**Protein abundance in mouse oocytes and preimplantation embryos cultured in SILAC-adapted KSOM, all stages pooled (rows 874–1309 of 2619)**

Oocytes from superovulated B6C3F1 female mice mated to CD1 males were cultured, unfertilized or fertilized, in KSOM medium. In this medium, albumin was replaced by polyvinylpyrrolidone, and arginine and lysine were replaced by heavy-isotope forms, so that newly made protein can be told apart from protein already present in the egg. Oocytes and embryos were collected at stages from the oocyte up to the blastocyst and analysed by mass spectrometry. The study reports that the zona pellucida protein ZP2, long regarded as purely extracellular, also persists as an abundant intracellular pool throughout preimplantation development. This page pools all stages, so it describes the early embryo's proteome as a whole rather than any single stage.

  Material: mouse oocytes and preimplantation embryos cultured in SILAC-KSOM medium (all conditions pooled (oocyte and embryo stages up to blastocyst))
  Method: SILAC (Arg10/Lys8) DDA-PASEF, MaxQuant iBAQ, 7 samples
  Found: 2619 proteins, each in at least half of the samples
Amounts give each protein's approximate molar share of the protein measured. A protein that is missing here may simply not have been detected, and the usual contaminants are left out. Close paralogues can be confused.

rank	gene	name	abundance (ppm)
874	Lpin2	Phosphatidate phosphatase LPIN2	150
875	Tpp2	Tripeptidyl-peptidase 2	150
876	Rmdn3	Regulator of microtubule dynamics protein 3	150
877	Psmc1	26S proteasome regulatory subunit 4	150
878	Iars1	Isoleucine--tRNA ligase, cytoplasmic	150
879	Gcsh	Glycine cleavage system H protein, mitochondrial	150
880	Hdlbp	Vigilin	150
881	Psmc4	26S proteasome regulatory subunit 6B	150
882	Atp6v0d1	V-type proton ATPase subunit d 1	150
883	Fbxw26	F-box and WD-40 domain protein 26	150
884	Pabpc4	Polyadenylate-binding protein	150
885	Mpi	Mannose-6-phosphate isomerase	150
886	Srp9	Signal recognition particle 9 kDa protein	150
887	Nif3l1	NIF3-like protein 1	150
888	Pgm1	Phosphoglucomutase-1	150
889	Hint2	Adenosine 5'-monophosphoramidase HINT2	150
890	Brox	BRO1 domain-containing protein BROX	150
891	Cab39l	Calcium-binding protein 39-like	150
892	Gars1	Glycine--tRNA ligase	150
893	Trap1	Heat shock protein 75 kDa, mitochondrial	140
894	Map2k4	Dual specificity mitogen-activated protein kinase kinase 4	140
895	Aldh6a1	Methylmalonate-semialdehyde/malonate-semialdehyde dehydrogenase [acylating], mitochondrial	140
896	Tsnax	Translin-associated protein X	140
897	Zw10	Centromere/kinetochore protein zw10 homolog	140
898	Arpc3	Actin-related protein 2/3 complex subunit 3	140
899	Pcbp2	Poly(rC)-binding protein 2	140
900	Lactb	Serine beta-lactamase-like protein LACTB, mitochondrial	140
901	Rraga	Ras-related GTP-binding protein A	140
902	Lancl1	Glutathione S-transferase LANCL1	140
903	Atp6ap1	V-type proton ATPase subunit S1	140
904	Tcl1b5	Protein TCL1B5	140
905	Ptpn11	Tyrosine-protein phosphatase non-receptor type 11	140
906	Mthfd1	C-1-tetrahydrofolate synthase, cytoplasmic	140
907	Fbp2	Fructose-1,6-bisphosphatase isozyme 2	140
908	Actn1	Alpha-actinin-1	140
909	Dnajc3	DnaJ homolog subfamily C member 3	140
910	Tcea1	Transcription elongation factor A protein 1	140
911	Gk	Glycerol kinase	140
912	Tmt1a3	Thiol methyltransferase 1A3	140
913	Ola1	Obg-like ATPase 1	140
914	Pam16	Mitochondrial import inner membrane translocase subunit TIM16	140
915	Ipo9	Importin-9	140
916	Uqcrfs1	Cytochrome b-c1 complex subunit Rieske, mitochondrial	140
917	Armc10	Armadillo repeat-containing protein 10	140
918	Cltb	Clathrin light chain B	140
919	Ndufs6	NADH dehydrogenase [ubiquinone] iron-sulfur protein 6, mitochondrial	140
920	Camk2g	Calcium/calmodulin-dependent protein kinase type II subunit gamma	140
921	Psmd14	26S proteasome non-ATPase regulatory subunit 14	140
922	Pank2	Pantothenate kinase 2, mitochondrial	140
923	Plin2	Perilipin-2	140
924	Ndufa13	NADH dehydrogenase [ubiquinone] 1 alpha subcomplex subunit 13	140
925	Fdft1	Squalene synthase	140
926	Oxct1	Succinyl-CoA:3-ketoacid coenzyme A transferase 1, mitochondrial	140
927	Blmh	Bleomycin hydrolase	140
928	Itpa	Inosine triphosphate pyrophosphatase	140
929	Mtx1	Metaxin-1	140
930	Ivd	Isovaleryl-CoA dehydrogenase, mitochondrial	140
931	Rbm8a	RNA-binding protein 8A	140
932	Gpx4	Phospholipid hydroperoxide glutathione peroxidase GPX4	140
933	Pld1	Phospholipase D1	140
934	Dync1li1	Cytoplasmic dynein 1 light intermediate chain 1	140
935	Ctps2	CTP synthase 2	140
936	Actr1a	Alpha-centractin	140
937	Puf60	Poly(U)-binding-splicing factor PUF60	140
938	Lpcat1	Lysophosphatidylcholine acyltransferase 1	140
939	Ppp2r2d	Serine/threonine-protein phosphatase 2A 55 kDa regulatory subunit B delta isoform	140
940	Asph	Aspartyl/asparaginyl beta-hydroxylase	140
941	Acot7	Cytosolic acyl coenzyme A thioester hydrolase	140
942	Rpa2	Replication protein A 32 kDa subunit	130
943	Stub1	E3 ubiquitin-protein ligase CHIP	130
944	Fbxw27	F-box and WD-40 domain protein 27	130
945	Hadh	Hydroxyacyl-coenzyme A dehydrogenase, mitochondrial	130
946	Abcd3	ATP-binding cassette sub-family D member 3	130
947	Rragc	Ras-related GTP-binding protein C	130
948	Coasy	Bifunctional coenzyme A synthase	130
949	Uqcc2	Ubiquinol-cytochrome c reductase complex assembly factor 2	130
950	Eif3k	Eukaryotic translation initiation factor 3 subunit K	130
951	Hat1	Histone acetyltransferase type B catalytic subunit	130
952	Nup54	Nuclear pore complex protein Nup54	130
953	Slc3a2	Amino acid transporter heavy chain SLC3A2	130
954	Dnaaf5	Dynein axonemal assembly factor 5	130
955	Ctbp2	C-terminal-binding protein 2	130
956	Gsto1	Glutathione S-transferase omega-1	130
957	Lyplal1	Lysophospholipase-like protein 1	130
958	Fpgs	Folylpolyglutamate synthase, mitochondrial	130
959	Atp6v1c1	V-type proton ATPase subunit C 1	130
960	Rpl9	Large ribosomal subunit protein uL6	130
961	Snrpe	Small nuclear ribonucleoprotein E	130
962	Wtap	Pre-mRNA-splicing regulator WTAP	130
963	Atp1a1	Sodium/potassium-transporting ATPase subunit alpha-1	130
964	Sbds	Ribosome maturation protein SBDS	130
965	Ndufs5	NADH dehydrogenase [ubiquinone] iron-sulfur protein 5	130
966	Kars1	Lysine--tRNA ligase	130
967	Usp7	Ubiquitin carboxyl-terminal hydrolase 7	130
968	Grpel1	GrpE protein homolog 1, mitochondrial	130
969	Ttll12	Tubulin--tyrosine ligase-like protein 12	130
970	Dsp	Desmoplakin	130
971	Gbe1	1,4-alpha-glucan-branching enzyme	130
972	Sec23a	Protein transport protein Sec23A	130
973	Rpl15	Large ribosomal subunit protein eL15	130
974	Ndufb11	NADH dehydrogenase [ubiquinone] 1 beta subcomplex subunit 11, mitochondrial	130
975	Sf3b4	Splicing factor 3B subunit 4	130
976	Ndufb3	NADH dehydrogenase [ubiquinone] 1 beta subcomplex subunit 3	130
977	Rpl28	Large ribosomal subunit protein eL28	130
978	Bola1	BolA-like protein 1	130
979	Myo5b	Unconventional myosin-Vb	130
980	Atp1b3	Sodium/potassium-transporting ATPase subunit beta-3	130
981	Fam98a	Protein FAM98A	120
982	Kpna6	Importin subunit alpha-7	120
983	Lman1	Protein ERGIC-53	120
984	Rpl10/Rpl10l	Large ribosomal subunit protein uL16	120
985	Srsf1	Serine/arginine-rich splicing factor 1	120
986	Arhgap1	Rho GTPase-activating protein 1	120
987	Psmd3	26S proteasome non-ATPase regulatory subunit 3	120
988	Xpo7	Exportin-7	120
989	Diaph1	Protein diaphanous homolog 1	120
990	Dync1h1	Cytoplasmic dynein 1 heavy chain 1	120
991	Sephs2	Selenide, water dikinase 2	120
992	Rbx1	E3 ubiquitin-protein ligase RBX1	120
993	Wbp2	WW domain-binding protein 2	120
994	Bag6	Large proline-rich protein BAG6	120
995	Armc1	Armadillo repeat-containing protein 1	120
996	Arf6	ADP-ribosylation factor 6	120
997	Anp32a/Anp32c	Acidic leucine-rich nuclear phosphoprotein 32 family member A	120
998	Manf	Mesencephalic astrocyte-derived neurotrophic factor	120
999	Amacr	Alpha-methylacyl-CoA racemase	120
1000	Ephb4	Ephrin type-B receptor 4	120
1001	Mcm7	DNA replication licensing factor MCM7	120
1002	Pdxdc1	Pyridoxal-dependent decarboxylase domain-containing protein 1	120
1003	Gdi1	Rab GDP dissociation inhibitor alpha	120
1004	Npepps	Puromycin-sensitive aminopeptidase	120
1005	Mpst	3-mercaptopyruvate sulfurtransferase	120
1006	Ipo7	Importin-7	120
1007	Synj2bp	Synaptojanin-2-binding protein	120
1008	Mtx2	Metaxin-2	120
1009	Usp28	Ubiquitin carboxyl-terminal hydrolase 28	120
1010	Pdlim1	PDZ and LIM domain protein 1	120
1011	Samm50	Sorting and assembly machinery component 50 homolog	120
1012	Fbl	rRNA 2'-O-methyltransferase fibrillarin	120
1013	Fam162a	Protein FAM162A	120
1014	Timm50	Mitochondrial import inner membrane translocase subunit TIM50	120
1015	Kcmf1	E3 ubiquitin-protein ligase KCMF1	120
1016	Gys1	Glycogen [starch] synthase, muscle	120
1017	Sh3glb2	Endophilin-B2	120
1018	Plat	Tissue-type plasminogen activator	120
1019	Agfg1	Arf-GAP domain and FG repeat-containing protein 1	120
1020	Dars1	Aspartate--tRNA ligase, cytoplasmic	120
1021	Pdpk1	3-phosphoinositide-dependent protein kinase 1	120
1022	Yap1	Transcriptional coactivator YAP1	120
1023	Ubxn4	UBX domain-containing protein 4	120
1024	Sms	Spermine synthase	120
1025	Calb1	Calbindin	110
1026	Stx17	Syntaxin-17	110
1027	Atp6v0c	V-type proton ATPase 16 kDa proteolipid subunit c	110
1028	Sucla2	Succinate--CoA ligase [ADP-forming] subunit beta, mitochondrial	110
1029	Rer1	Protein RER1	110
1030	Eif3f	Eukaryotic translation initiation factor 3 subunit F	110
1031	Echs1	Enoyl-CoA hydratase, mitochondrial	110
1032	Mcfd2	Multiple coagulation factor deficiency protein 2 homolog	110
1033	Eif4a3	Eukaryotic initiation factor 4A-III	110
1034	Nudcd3	NudC domain-containing protein 3	110
1035	Ktn1	Kinectin	110
1036	Clybl	Citramalyl-CoA lyase, mitochondrial	110
1037	Arl2	ADP-ribosylation factor-like protein 2	110
1038	Rcc1	Regulator of chromosome condensation	110
1039	Bub3	Mitotic checkpoint protein BUB3	110
1040	Pgm2	Phosphopentomutase	110
1041	Pdxp	Chronophin	110
1042	Ndufab1	Acyl carrier protein, mitochondrial	110
1043	Lsm8	U6 snRNA-associated Sm-like protein LSm8	110
1044	Q9D7E4	UPF0449 protein C19orf25 homolog	110
1045	Ndufs1	NADH-ubiquinone oxidoreductase 75 kDa subunit, mitochondrial	110
1046	Capns1	Calpain small subunit 1	110
1047	Ckap5	Cytoskeleton-associated protein 5	110
1048	Psmc3	26S proteasome regulatory subunit 6A	110
1049	Pgm2l1	Glucose 1,6-bisphosphate synthase	110
1050	Bpnt1	3'(2'),5'-bisphosphate nucleotidase 1	110
1051	Hnrnpdl	Heterogeneous nuclear ribonucleoprotein D-like	110
1052	Tm9sf4	Transmembrane 9 superfamily member 4	110
1053	Ppp1r11	E3 ubiquitin-protein ligase PPP1R11	110
1054	Mlf2	Myeloid leukemia factor 2	110
1055	Sae1	SUMO-activating enzyme subunit 1	110
1056	Glo1	Lactoylglutathione lyase	110
1057	Acadl	Long-chain specific acyl-CoA dehydrogenase, mitochondrial	110
1058	Sarnp	SAP domain-containing ribonucleoprotein	110
1059	Map2k1	Dual specificity mitogen-activated protein kinase kinase 1	110
1060	Gid8	Glucose-induced degradation protein 8 homolog	110
1061	Tuba4a	Tubulin alpha-4A chain	110
1062	Fermt2	Fermitin family homolog 2	110
1063	Metap2	Methionine aminopeptidase 2	110
1064	Nup93	Nuclear pore complex protein Nup93	110
1065	Nit2	Omega-amidase NIT2	110
1066	Rab5b	Ras-related protein Rab-5B	110
1067	Pgrmc1	Membrane-associated progesterone receptor component 1	110
1068	Eif5b	Eukaryotic translation initiation factor 5B	110
1069	Psmd10	26S proteasome non-ATPase regulatory subunit 10	110
1070	Dlgap4	Disks large-associated protein 4	110
1071	Ptbp1	Polypyrimidine tract-binding protein 1	110
1072	Twf1	Twinfilin-1	110
1073	Rab22a	Ras-related protein Rab-22A	110
1074	Entpd6	Ectonucleoside triphosphate diphosphohydrolase 6	110
1075	Trappc2	Trafficking protein particle complex subunit 2	110
1076	Fnta	Protein farnesyltransferase/geranylgeranyltransferase type-1 subunit alpha	110
1077	Snx3	Sorting nexin-3	100
1078	Hspa2	Heat shock-related 70 kDa protein 2	100
1079	Rab4a	Ras-related protein Rab-4A	100
1080	Ist1	IST1 homolog	100
1081	Acyp1	Acylphosphatase-1	100
1082	Eftud2	116 kDa U5 small nuclear ribonucleoprotein component	100
1083	Wdr20	WD repeat-containing protein 20	100
1084	Lypla1	Acyl-protein thioesterase 1	100
1085	Paip1	Polyadenylate-binding protein-interacting protein 1	100
1086	Degs1	Sphingolipid delta(4)-desaturase DES1	100
1087	Coro1b	Coronin-1B	100
1088	Ggct	Gamma-glutamylcyclotransferase	100
1089	Stt3b	Dolichyl-diphosphooligosaccharide--protein glycosyltransferase subunit STT3B	100
1090	Sel1l	Protein sel-1 homolog 1	100
1091	Hnrnpab	Heterogeneous nuclear ribonucleoprotein A/B	100
1092	Iars2	Isoleucine--tRNA ligase, mitochondrial	100
1093	Hscb	Iron-sulfur cluster co-chaperone protein HscB	100
1094	Stbd1	Starch-binding domain-containing protein 1	100
1095	Prkar1a	cAMP-dependent protein kinase type I-alpha regulatory subunit	100
1096	Ddx5	Probable ATP-dependent RNA helicase DDX5	100
1097	Tollip	Toll-interacting protein	100
1098	Ccdc117	Coiled-coil domain-containing protein 117	100
1099	Slc12a9	Solute carrier family 12 member 9	100
1100	Septin7	Septin-7	100
1101	Ehd1	EH domain-containing protein 1	99
1102	Slbp	Histone RNA hairpin-binding protein	99
1103	Pla2g15	Lysosomal phospholipase A and acyltransferase	98
1104	Epb41l2	Band 4.1-like protein 2	97
1105	Upf1	Regulator of nonsense transcripts 1	97
1106	Farsb	Phenylalanine--tRNA ligase beta subunit	97
1107	Gnpnat1	Glucosamine 6-phosphate N-acetyltransferase	97
1108	Acaa2	3-ketoacyl-CoA thiolase, mitochondrial	97
1109	Vdac1	Non-selective voltage-gated ion channel VDAC1	97
1110	Mesd	LRP chaperone MESD	97
1111	Tmem41b	Transmembrane protein 41B	96
1112	Ndufv2	NADH dehydrogenase [ubiquinone] flavoprotein 2, mitochondrial	96
1113	Tfam	Transcription factor A, mitochondrial	96
1114	Znrd2	Protein ZNRD2	96
1115	Sec61a1	Protein transport protein Sec61 subunit alpha isoform 1	96
1116	Acot9/Acot10	Acyl-coenzyme A thioesterase 9, mitochondrial	96
1117	Sfpq	Splicing factor, proline- and glutamine-rich	95
1118	Baiap2l1	BAR/IMD domain-containing adapter protein 2-like 1	95
1119	Exosc4	Exosome complex component RRP41	95
1120	Relch	RAB11-binding protein RELCH	95
1121	Ggact	Gamma-glutamylaminecyclotransferase	95
1122	Glrx5	Glutaredoxin-related protein 5, mitochondrial	95
1123	Lrrc57	Leucine-rich repeat-containing protein 57	95
1124	Ncln	BOS complex subunit NCLN	94
1125	Pik3r1	Phosphatidylinositol 3-kinase regulatory subunit alpha	94
1126	Ssb	Lupus La protein homolog	93
1127	Ahcyl1	S-adenosylhomocysteine hydrolase-like protein 1	93
1128	Copg2	Coatomer subunit gamma-2	93
1129	Cacybp	Calcyclin-binding protein	93
1130	Aco1	Cytoplasmic aconitate hydratase	93
1131	Iqgap1	Ras GTPase-activating-like protein IQGAP1	92
1132	Ppa2	Inorganic pyrophosphatase 2, mitochondrial	92
1133	Pcca	Propionyl-CoA carboxylase alpha chain, mitochondrial	92
1134	Ndufb10	NADH dehydrogenase [ubiquinone] 1 beta subcomplex subunit 10	92
1135	Usp30	Ubiquitin carboxyl-terminal hydrolase 30	92
1136	Gstk1	Glutathione S-transferase kappa 1	91
1137	Actbl2	Beta-actin-like protein 2	91
1138	Hypk	Huntingtin-interacting protein K	91
1139	Ctnna1	Catenin alpha-1	91
1140	Nlrp4e	NACHT, LRR and PYD domains-containing protein 4E	90
1141	Accsl	Probable inactive 1-aminocyclopropane-1-carboxylate synthase-like protein 2	90
1142	Gclm	Glutamate--cysteine ligase regulatory subunit	90
1143	Pfdn2	Prefoldin subunit 2	90
1144	Rpa3	Replication protein A 14 kDa subunit	90
1145	Ubl7	Ubiquitin-like protein 7	90
1146	Uba2	SUMO-activating enzyme subunit 2	89
1147	Ldhd	Probable D-lactate dehydrogenase, mitochondrial	89
1148	Pgp	Glycerol-3-phosphate phosphatase	89
1149	Cul3	Cullin-3	89
1150	Tigar	Fructose-2,6-bisphosphatase TIGAR	88
1151	Uchl5	Ubiquitin carboxyl-terminal hydrolase isozyme L5	88
1152	Lmnb1	Lamin-B1	88
1153	Csnk1a1	Casein kinase I isoform alpha	88
1154	Pdhx	Pyruvate dehydrogenase protein X component, mitochondrial	88
1155	Ndufv1	NADH dehydrogenase [ubiquinone] flavoprotein 1, mitochondrial	88
1156	Stx5	Syntaxin-5	88
1157	Rtn4	Reticulon-4	88
1158	Clpp	ATP-dependent Clp protease proteolytic subunit, mitochondrial	87
1159	Eif6	Eukaryotic translation initiation factor 6	87
1160	Bin2	Bridging integrator 2	87
1161	Dctn1	Dynactin subunit 1	87
1162	Rps8	Small ribosomal subunit protein eS8	87
1163	Gnai3	Guanine nucleotide-binding protein G(i) subunit alpha-3	87
1164	Hook1	Protein Hook homolog 1	87
1165	Mybbp1a	Myb-binding protein 1A	87
1166	Ppme1	Protein phosphatase methylesterase 1	86
1167	Hnrnpl	Heterogeneous nuclear ribonucleoprotein L	86
1168	Dnajc13	DnaJ heat shock protein family (Hsp40) member C13	86
1169	Gsr	Glutathione reductase, mitochondrial	86
1170	Tacc2	Transforming acidic coiled-coil-containing protein 2	86
1171	Srprb	Signal recognition particle receptor subunit beta	86
1172	Slc25a35	Solute carrier family 25 member 35	86
1173	Hacd3	Very-long-chain (3R)-3-hydroxyacyl-CoA dehydratase 3	85
1174	Ssr1	Translocon-associated protein subunit alpha	85
1175	Rpl13a	Large ribosomal subunit protein uL13	85
1176	Eefsec	Selenocysteine-specific elongation factor	85
1177	Mgst3	Glutathione S-transferase 3, mitochondrial	85
1178	Golph3	Golgi phosphoprotein 3	85
1179	Wdr12	Ribosome biogenesis protein WDR12	85
1180	Glud1	Glutamate dehydrogenase 1, mitochondrial	85
1181	Etf1	Eukaryotic peptide chain release factor subunit 1	84
1182	Afdn	Afadin	84
1183	Lrpprc	Leucine-rich PPR motif-containing protein, mitochondrial	84
1184	Snx9	Sorting nexin-9	84
1185	Eif3e	Eukaryotic translation initiation factor 3 subunit E	84
1186	Eif3g	Eukaryotic translation initiation factor 3 subunit G	83
1187	Lars1	Leucine--tRNA ligase, cytoplasmic	83
1188	Vcl	Vinculin	83
1189	Srsf7	Serine/arginine-rich splicing factor 7	83
1190	Kif23	Kinesin-like protein KIF23	83
1191	Igf2bp3	Insulin-like growth factor 2 mRNA-binding protein 3	83
1192	Snrpb2	U2 small nuclear ribonucleoprotein B''	82
1193	Naxd	ATP-dependent (S)-NAD(P)H-hydrate dehydratase	82
1194	Pnpo	Pyridoxine-5'-phosphate oxidase	82
1195	Amdhd2	N-acetylglucosamine-6-phosphate deacetylase	81
1196	Pcyox1	Prenylcysteine oxidase 1	81
1197	Golga2	Golgin subfamily A member 2	81
1198	Htra2	Serine protease HTRA2, mitochondrial	81
1199	Pin4	Peptidyl-prolyl cis-trans isomerase NIMA-interacting 4	81
1200	Slc25a1	Tricarboxylate transport protein, mitochondrial	80
1201	Atp2c1	Calcium-transporting ATPase type 2C member 1	80
1202	Ap1m1	AP-1 complex subunit mu-1	80
1203	Ndufs3	NADH dehydrogenase [ubiquinone] iron-sulfur protein 3, mitochondrial	80
1204	Eef2k	Eukaryotic elongation factor 2 kinase	80
1205	Cutc	Copper homeostasis protein cutC homolog	80
1206	Stx12	Syntaxin-12	79
1207	Mdm4	Protein Mdm4	78
1208	Ndufa9	NADH dehydrogenase [ubiquinone] 1 alpha subcomplex subunit 9, mitochondrial	78
1209	Hnrnpa0	Heterogeneous nuclear ribonucleoprotein A0	78
1210	Ppp2r5d	Serine/threonine-protein phosphatase 2A 56 kDa regulatory subunit	78
1211	Rasa1	Ras GTPase-activating protein 1	78
1212	Stx8	Syntaxin-8	78
1213	Pigk	GPI-anchor transamidase	77
1214	Sdhb	Succinate dehydrogenase [ubiquinone] iron-sulfur subunit, mitochondrial	77
1215	Prpf19	Pre-mRNA-processing factor 19	77
1216	Dhrs1	Dehydrogenase/reductase SDR family member 1	77
1217	Isca1	Iron-sulfur cluster assembly 1 homolog, mitochondrial	77
1218	Eif3c	Eukaryotic translation initiation factor 3 subunit C	77
1219	Mat2a	S-adenosylmethionine synthase isoform type-2	77
1220	Chek1	Serine/threonine-protein kinase Chk1	77
1221	Scamp3	Secretory carrier-associated membrane protein 3	76
1222	Dhodh	Dihydroorotate dehydrogenase (quinone), mitochondrial	76
1223	Prmt1	Protein arginine N-methyltransferase 1	76
1224	Arl6	ADP-ribosylation factor-like protein 6	75
1225	Otub2	Ubiquitin thioesterase OTUB2	75
1226	Glod4	Glyoxalase domain-containing protein 4	75
1227	Galk1	Galactokinase	75
1228	Rab3a	Ras-related protein Rab-3A	75
1229	Fam107b	Protein FAM107B	75
1230	Eif3d	Eukaryotic translation initiation factor 3 subunit D	75
1231	Lhpp	Phospholysine phosphohistidine inorganic pyrophosphate phosphatase	74
1232	Myh10	Myosin-10	74
1233	Rsl1d1	Ribosomal L1 domain-containing protein 1	74
1234	Cirbp	Cold-inducible RNA-binding protein	74
1235	Fbxw28	F-box and WD-40 domain protein 28	74
1236	Sec13	Protein SEC13 homolog	74
1237	Tomm40	Mitochondrial import receptor subunit TOM40 homolog	74
1238	Becn1	Beclin-1	74
1239	Txn	Thioredoxin	74
1240	Sephs1	Selenide, water dikinase 1	74
1241	Ccdc90b	Coiled-coil domain-containing protein 90B, mitochondrial	74
1242	Chchd3	MICOS complex subunit Mic19	74
1243	Mob4	MOB-like protein phocein	73
1244	Oxsr1	Serine/threonine-protein kinase OSR1	73
1245	Scfd2	Sec1 family domain-containing protein 2	73
1246	Spc24	Kinetochore protein Spc24	73
1247	Ctsd	Cathepsin D	73
1248	Rab6a/Rab6b	Ras-related protein Rab-6A	73
1249	Mcm5	DNA replication licensing factor MCM5	73
1250	Rrm2	Ribonucleoside-diphosphate reductase subunit M2	73
1251	Ptgis	Prostacyclin synthase	73
1252	Rps6	Small ribosomal subunit protein eS6	72
1253	Sart3	Spliceosome associated factor 3, U4/U6 recycling protein	72
1254	Aars1	Alanine--tRNA ligase, cytoplasmic	72
1255	Eif4a2	Eukaryotic initiation factor 4A-II	72
1256	Cul2	Cullin-2	72
1257	Gfpt1	Glutamine--fructose-6-phosphate aminotransferase [isomerizing] 1	72
1258	Ilf2	Interleukin enhancer-binding factor 2	72
1259	Nub1	NEDD8 ultimate buster 1	72
1260	Srpk1	SRSF protein kinase 1	71
1261	Usp4	Ubiquitin carboxyl-terminal hydrolase 4	71
1262	Stk24	Serine/threonine-protein kinase 24	71
1263	Nono	Non-POU domain-containing octamer-binding protein	71
1264	Aktip	AKT-interacting protein	71
1265	Dhx9	ATP-dependent RNA helicase A	71
1266	G3bp1	Ras GTPase-activating protein-binding protein 1	71
1267	Esyt1	Extended synaptotagmin-1	71
1268	Cd2ap	CD2-associated protein	70
1269	Ndufa11	NADH dehydrogenase [ubiquinone] 1 alpha subcomplex subunit 11	70
1270	Hdhd2	Haloacid dehalogenase-like hydrolase domain-containing protein 2	70
1271	Ubr4	E3 ubiquitin-protein ligase UBR4	70
1272	Hmgcs1	Hydroxymethylglutaryl-CoA synthase, cytoplasmic	70
1273	Fdps	Farnesyl pyrophosphate synthase	70
1274	Lgalsl	Galectin-related protein	70
1275	Aurkc	Aurora kinase C	70
1276	Eif2b1	Translation initiation factor eIF2B subunit alpha	70
1277	Coq9	Ubiquinone biosynthesis protein COQ9, mitochondrial	70
1278	Ppm1b	Protein phosphatase 1B	69
1279	Hagh	Hydroxyacylglutathione hydrolase, mitochondrial	69
1280	Pdap1	28 kDa heat- and acid-stable phosphoprotein	69
1281	Pithd1	PITH domain-containing protein 1	69
1282	Clu	Clusterin	69
1283	Fth1	Ferritin heavy chain	69
1284	Abce1	ATP-binding cassette sub-family E member 1	69
1285	Pccb	Propionyl-CoA carboxylase beta chain, mitochondrial	69
1286	Eif3a	Eukaryotic translation initiation factor 3 subunit A	68
1287	Paics	Bifunctional phosphoribosylaminoimidazole carboxylase/phosphoribosylaminoimidazole succinocarboxamide synthetase	68
1288	Tars1	Threonine--tRNA ligase 1, cytoplasmic	68
1289	Map2k2	Dual specificity mitogen-activated protein kinase kinase 2	68
1290	Mfge8	Lactadherin	68
1291	Rala	Ras-related protein Ral-A	68
1292	Vti1b	Vesicle transport through interaction with t-SNAREs homolog 1B	68
1293	Arg1	Arginase-1	68
1294	Rrm1	Ribonucleoside-diphosphate reductase large subunit	68
1295	Mcm2	DNA replication licensing factor MCM2	68
1296	Rpa1	Replication protein A 70 kDa DNA-binding subunit	68
1297	Ykt6	Synaptobrevin homolog YKT6	67
1298	Cttn	Src substrate cortactin	67
1299	Clns1a	Methylosome subunit pICln	67
1300	Erlec1	Endoplasmic reticulum lectin 1	67
1301	Myo6	Unconventional myosin-VI	67
1302	Spag1	Sperm-associated antigen 1	67
1303	Ube2z	Ubiquitin-conjugating enzyme E2 Z	67
1304	Mthfd2	Bifunctional methylenetetrahydrofolate dehydrogenase/cyclohydrolase, mitochondrial	67
1305	Mcm6	DNA replication licensing factor MCM6	66
1306	Hspa4l	Heat shock 70 kDa protein 4L	66
1307	Ctnnb1	Catenin beta-1	66
1308	Denr	Density-regulated protein	66
1309	Mapk3	Mitogen-activated protein kinase 3	66